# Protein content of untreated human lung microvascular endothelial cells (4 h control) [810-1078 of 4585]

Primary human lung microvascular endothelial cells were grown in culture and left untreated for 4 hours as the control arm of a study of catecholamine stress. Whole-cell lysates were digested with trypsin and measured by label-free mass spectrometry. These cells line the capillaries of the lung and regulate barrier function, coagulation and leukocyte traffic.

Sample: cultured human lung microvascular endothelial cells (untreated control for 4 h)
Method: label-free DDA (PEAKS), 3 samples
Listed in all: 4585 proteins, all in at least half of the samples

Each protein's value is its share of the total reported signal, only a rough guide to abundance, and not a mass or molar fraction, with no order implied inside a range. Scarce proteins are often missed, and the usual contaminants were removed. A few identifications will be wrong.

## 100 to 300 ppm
AATF (Protein AATF); ABCC1 (Multidrug resistance-associated protein 1); ABHD10 (Palmitoyl-protein thioesterase ABHD10, mitochondrial); ACAA1 (3-ketoacyl-CoA thiolase, peroxisomal); ACAA2 (3-ketoacyl-CoA thiolase, mitochondrial); ACACA (Acetyl-CoA carboxylase 1); ACOT9 (Acyl-coenzyme A thioesterase 9, mitochondrial); ACSL3 (Long-chain-fatty-acid--CoA ligase 3); ACSL4 (Long-chain-fatty-acid--CoA ligase 4); ADRM1 (Proteasomal ubiquitin receptor ADRM1); ADSL (Adenylosuccinate lyase); AHSA1 (Activator of 90 kDa heat shock protein ATPase homolog 1); AIMP1 (Aminoacyl tRNA synthase complex-interacting multifunctional protein 1); AKAP9 (A-kinase anchor protein 9); AKR1A1 (Aldo-keto reductase family 1 member A1); ALDH18A1 (Delta-1-pyrroline-5-carboxylate synthase); ALDH2 (Aldehyde dehydrogenase, mitochondrial); ALDH9A1 (4-trimethylaminobutyraldehyde dehydrogenase); ANP32A (Acidic leucine-rich nuclear phosphoprotein 32 family member A); ANP32B (Acidic leucine-rich nuclear phosphoprotein 32 family member B); ANXA13 (Annexin A13); ANXA7 (Annexin A7); AP1M1 (AP-1 complex subunit mu-1); AP2A1 (AP-2 complex subunit alpha-1).
AP2M1 (AP-2 complex subunit mu); APEH (Acylamino-acid-releasing enzyme); APLP2 (Amyloid beta precursor like protein 2); ARHGAP1 (Rho GTPase-activating protein 1); ARHGDIB (Rho GDP-dissociation inhibitor 2); ASAH1 (Ceramidase); ASAP2 (Arf-GAP with SH3 domain, ANK repeat and PH domain-containing protein 2); ATP5F1D (ATP synthase F(1) complex subunit delta, mitochondrial); ATP6V1A (V-type proton ATPase catalytic subunit A); BCR (Breakpoint cluster region protein); BLVRB (Flavin reductase (NADPH)); BZW1 (eIF5-mimic protein 2); CCDC124 (Coiled-coil domain-containing protein 124); CD151 (CD151 antigen); CD2AP (CD2-associated protein); CHP1 (Calcineurin B homologous protein 1); CKAP5 (Cytoskeleton-associated protein 5); CMPK1 (UMP-CMP kinase); CNBP (CCHC-type zinc finger nucleic acid binding protein); COL18A1 (Collagen alpha-1(XVIII) chain); COLGALT1 (Procollagen galactosyltransferase 1); COPS4 (COP9 signalosome complex subunit 4); COPS5 (COP9 signalosome complex subunit 5); COPZ1 (Coatomer subunit zeta-1).
COTL1 (Coactosin-like protein); CPNE3 (Copine-3); CPSF6 (Cleavage and polyadenylation specificity factor subunit 6); CSNK2B (Casein kinase II subunit beta); CTNNA2 (Catenin alpha-2); DDX17 (RNA helicase); DDX21 (Nucleolar RNA helicase 2); DENR (Density-regulated protein); DKC1 (H/ACA ribonucleoprotein complex subunit DKC1); DNAJA1 (DnaJ homolog subfamily A member 1); DNAJB11 (DnaJ homolog subfamily B member 11); DNMBP (Dynamin-binding protein); DPP3 (Dipeptidyl peptidase 3); DYNC1LI1 (Cytoplasmic dynein 1 light intermediate chain 1); DYNLRB1 (Dynein light chain roadblock-type 1); EDIL3 (EGF-like repeat and discoidin I-like domain-containing protein 3); EFEMP1 (EGF-containing fibulin-like extracellular matrix protein 1); EFHD2 (EF-hand domain-containing protein D2); EFTUD2 (116 kDa U5 small nuclear ribonucleoprotein component); EIF3D (Eukaryotic translation initiation factor 3 subunit D); EIF3F (Eukaryotic translation initiation factor 3 subunit F); EIF3H (Eukaryotic translation initiation factor 3 subunit H); EIF3M (Eukaryotic translation initiation factor 3 subunit M); EIF4B (Eukaryotic translation initiation factor 4B).
EIF4E (Eukaryotic translation initiation factor 4E); EIF5A (Eukaryotic translation initiation factor 5A-1); EIF5B (Eukaryotic translation initiation factor 5B); ELAVL1 (ELAV-like protein 1); ELOC (Elongin-C); EMD (Emerin); FADS3 (Fatty acid desaturase 3); FAM114A1 (Protein NOXP20); FAM50A (Protein FAM50A); FARSA (Phenylalanine--tRNA ligase alpha subunit); FARSB (Phenylalanine--tRNA ligase beta subunit); FAU (Ubiquitin-like FUBI-ribosomal protein eS30 fusion protein); FILIP1L (Filamin A-interacting protein 1-like); FLII (Protein flightless-1 homolog); FUBP1 (Far upstream element-binding protein 1); GART (Trifunctional purine biosynthetic protein adenosine-3); GNA13 (Guanine nucleotide-binding protein subunit alpha-13); GNB2 (Guanine nucleotide-binding protein G(I)/G(S)/G(T) subunit beta-2); GNG12 (Guanine nucleotide-binding protein G(I)/G(S)/G(O) subunit gamma-12); GNPNAT1 (Glucosamine 6-phosphate N-acetyltransferase); GNS (N-acetylglucosamine-6-sulfatase); GOT1 (Aspartate aminotransferase, cytoplasmic); GPKOW (G-patch domain and KOW motifs-containing protein); GTPBP1 (GTP-binding protein 1).
H3BN98 (40S ribosomal protein S15a); HBS1L (HBS1-like protein); HDHD2 (Haloacid dehalogenase-like hydrolase domain-containing protein 2); HIBADH (3-hydroxyisobutyrate dehydrogenase, mitochondrial); HINT2 (Adenosine 5'-monophosphoramidase HINT2); HIP1R (Huntingtin-interacting protein 1-related protein); HLA-A (HLA class I histocompatibility antigen, A alpha chain); HMGA2 (High mobility group protein HMGI-C); HNRNPL (Heterogeneous nuclear ribonucleoprotein L); HNRNPUL2 (Heterogeneous nuclear ribonucleoprotein U-like protein 2); HP1BP3 (Heterochromatin protein 1-binding protein 3); HSD17B4 (Peroxisomal multifunctional enzyme type 2); IFI16 (Gamma-interferon-inducible protein 16); IGF2BP2 (Insulin-like growth factor 2 mRNA-binding protein 2); IGFBP7 (Insulin-like growth factor-binding protein 7); IKBIP (Inhibitor of nuclear factor kappa-B kinase-interacting protein); IL6ST (Interleukin-6 receptor subunit beta); ISG15 (Ubiquitin-like protein ISG15); IST1 (IST1 homolog); ITGA3 (Integrin alpha-3); JPT1 (Jupiter microtubule associated homolog 1); KIAA1671 (Uncharacterized protein KIAA1671); KIF5B (Kinesin-1 heavy chain); KPNA3 (Importin subunit alpha-4).
LAMC1 (Laminin subunit gamma-1); LAP3 (Cytosol aminopeptidase); LETM1 (Mitochondrial proton/calcium exchanger protein); LMAN1 (Protein ERGIC-53); LMNB2 (Lamin-B2); LONP1 (Lon protease homolog, mitochondrial); LTA4H (Leukotriene A-4 hydrolase); MAGOHB (Protein mago nashi homolog 2); MAP1S (Microtubule-associated protein 1S); MCM4 (DNA replication licensing factor MCM4); MDH1 (Malate dehydrogenase, cytoplasmic); MGLL (Monoglyceride lipase); MGST3 (Microsomal glutathione S-transferase 3); MME (Atriopeptidase); MT-CO2 (Cytochrome c oxidase subunit 2); MTPN (Myotrophin); MTREX (Exosome RNA helicase MTR4); MYDGF (Myeloid-derived growth factor); MYH10 (Myosin-10); MYH2 (Myosin-2); NAPA (Alpha-soluble NSF attachment protein); NCLN (BOS complex subunit NCLN); NDUFA5 (NADH dehydrogenase [ubiquinone] 1 alpha subcomplex subunit 5); NDUFB6 (NADH dehydrogenase [ubiquinone] 1 beta subcomplex subunit 6).
NDUFS3 (NADH dehydrogenase [ubiquinone] iron-sulfur protein 3, mitochondrial); NMNAT1 (Nicotinamide/nicotinic acid mononucleotide adenylyltransferase 1); NONO (Non-POU domain-containing octamer-binding protein); NPC1 (NPC intracellular cholesterol transporter 1); NPTN (Neuroplastin); NUCB2 (Nucleobindin-2); NUMA1 (Nuclear mitotic apparatus protein 1); NUP160 (Nuclear pore complex protein Nup160); NUP93 (Nuclear pore complex protein Nup93); NUTF2 (Nuclear transport factor 2); NXF1 (Nuclear RNA export factor 1); P3H3 (Prolyl 3-hydroxylase 3); PAK2 (Serine/threonine-protein kinase PAK 2); PAWR (PRKC apoptosis WT1 regulator protein); PCNA (Proliferating cell nuclear antigen); PCNP (PEST proteolytic signal-containing nuclear protein); PCYT1A (Choline-phosphate cytidylyltransferase A); PDCD5 (Programmed cell death protein 5); PDIA5 (Protein disulfide-isomerase A5); PDXK (Pyridoxal kinase); PFN2 (Profilin); PGAM5 (Serine/threonine-protein phosphatase PGAM5, mitochondrial); PGK2 (Phosphoglycerate kinase 2); PLCB3 (1-phosphatidylinositol 4,5-bisphosphate phosphodiesterase beta-3).
PLXND1 (Plexin-D1); PNN (Pinin); PNPT1 (Polyribonucleotide nucleotidyltransferase 1, mitochondrial); POLDIP3 (Polymerase delta-interacting protein 3); PPP1R18 (Phostensin); PPP1R7 (Protein phosphatase 1 regulatory subunit 7); PSMA3 (Proteasome subunit alpha type-3); PSMA7 (Proteasome subunit alpha type-7); PSMB2 (Proteasome subunit beta type-2); PSMB8 (Proteasome subunit beta); PSMD10 (26S proteasome non-ATPase regulatory subunit 10); PSMD13 (26S proteasome non-ATPase regulatory subunit 13); PSMD5 (26S proteasome non-ATPase regulatory subunit 5); PSME2 (Proteasome activator complex subunit 2); PTBP1 (Polypyrimidine tract-binding protein 1); PTPN1 (Tyrosine-protein phosphatase non-receptor type 1); PTPRE (Receptor-type tyrosine-protein phosphatase epsilon); PTRH2 (Aminoacyl-tRNA hydrolase); PTRHD1 (Putative peptidyl-tRNA hydrolase PTRHD1); PXN (Paxillin); RAB10 (Ras-related protein Rab-10); RAB4B (Ras-related protein Rab-4B); RAB8A (Ras-related protein Rab-8A); RAI14 (Ankycorbin).
RANBP2 (E3 SUMO-protein ligase RanBP2); RANGAP1 (Ran GTPase-activating protein 1); RASA1 (Ras GTPase-activating protein 1); RBMX (RNA-binding motif protein, X chromosome); RCC2 (Protein RCC2); RCN2 (Reticulocalbin-2); RECQL (ATP-dependent DNA helicase Q1); REEP5 (Receptor expression-enhancing protein 5); RO60 (RNA-binding protein RO60); RPA3 (Replication protein A 14 kDa subunit); RPL22 (Large ribosomal subunit protein eL22); RPL24 (60S ribosomal protein L24); RPL36 (Large ribosomal subunit protein eL36); RPS15A (Small ribosomal subunit protein uS8); RPS21 (Small ribosomal subunit protein eS21); RPS27L (Ribosomal protein eS27-like); RRAS2 (Ras-related protein R-Ras2); RUFY1 (RUN and FYVE domain-containing protein 1); SBDS (Ribosome maturation protein SBDS); SCFD1 (Sec1 family domain-containing protein 1); SEC24C (Protein transport protein Sec24C); SEC24D (Protein transport protein Sec24D); SEC63 (Translocation protein SEC63 homolog); SEPTIN9 (Septin-9).
SERPINB9 (Serpin B9); SF3A1 (Splicing factor 3A subunit 1); SF3A3 (Splicing factor 3A subunit 3); SF3B2 (Splicing factor 3B subunit 2); SFXN3 (Sidoreflexin); SLC12A4 (Solute carrier family 12 member 4); SLC25A24 (Mitochondrial adenyl nucleotide antiporter SLC25A24); SMS (Spermine synthase); SNRPN (Small nuclear ribonucleoprotein-associated protein N); SNX2 (Sorting nexin-2); SNX6 (Sorting nexin); SNX9 (Sorting nexin); SPECC1L (Cytospin-A); SPTAN1 (Spectrin alpha chain, non-erythrocytic 1); SRI (Sorcin); SRSF3 (Serine/arginine-rich splicing factor 3); STING1 (Stimulator of interferon genes protein); STT3A (Dolichyl-diphosphooligosaccharide--protein glycosyltransferase subunit STT3A); SUB1 (Activated RNA polymerase II transcriptional coactivator p15); SUCLG1 (Succinate--CoA ligase [ADP/GDP-forming] subunit alpha, mitochondrial); SUGT1 (Protein SGT1 homolog); SUMF2 (Inactive C-alpha-formylglycine-generating enzyme 2); SUMO1 (Small ubiquitin-related modifier 1); SWAP70 (Switch-associated protein 70).
TAX1BP3 (Tax1-binding protein 3); TCEA1 (Transcription elongation factor A protein 1); TGFB1I1 (Transforming growth factor beta-1-induced transcript 1 protein); TIMM44 (Mitochondrial import inner membrane translocase subunit TIM44); TJP2 (Tight junction protein 2); TM9SF2 (Transmembrane 9 superfamily member 2); TMED2 (Transmembrane emp24 domain-containing protein 2); TMPO (Lamina-associated polypeptide 2, isoforms beta/gamma); TNKS1BP1 (182 kDa tankyrase-1-binding protein); TNPO3 (Transportin-3); TNS3 (Tensin-3); TOMM40 (Mitochondrial import receptor subunit TOM40 homolog); TPR (Nucleoprotein TPR); TRIM28 (Transcription intermediary factor 1-beta); TRPV2 (Transient receptor potential cation channel subfamily V member 2); TYMP (Thymidine phosphorylase); U2AF1 (Splicing factor U2AF 35 kDa subunit); UBE2D2 (Ubiquitin-conjugating enzyme E2 D2); UBE2H (Ubiquitin-conjugating enzyme E2 H); UMPS (Uridine 5'-monophosphate synthase); UQCRB (Cytochrome b-c1 complex subunit 7); UQCRH (Cytochrome b-c1 complex subunit 6, mitochondrial); USO1 (General vesicular transport factor p115); VASP (Vasodilator-stimulated phosphoprotein).
VAV2 (Guanine nucleotide exchange factor VAV2); VPS26C (Vacuolar protein sorting-associated protein 26C); XPO1 (Exportin-1); YKT6 (Synaptobrevin homolog YKT6); ZZEF1 (Zinc finger ZZ-type and EF-hand domain-containing protein 1).